**Aminotransferase (SCO0401), Streptomyces coelicolor**

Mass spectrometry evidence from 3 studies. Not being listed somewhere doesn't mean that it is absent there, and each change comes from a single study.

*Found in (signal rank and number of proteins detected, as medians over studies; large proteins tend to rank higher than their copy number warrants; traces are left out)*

• cultured cells: no. 870 of 2000 (2 studies, 440 to 1300)

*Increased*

• Streptomyces coelicolor colonies grown on SFM agar | strain 2H1A vs wild type | 2.1-fold (n=3)
• Streptomyces coelicolor colonies grown on SFM agar | strain 8H1B vs wild type | 1.5-fold (n=3)
• Streptomyces coelicolor colonies grown on SFM agar | strain 9H1B vs wild type | 1.5-fold (n=3)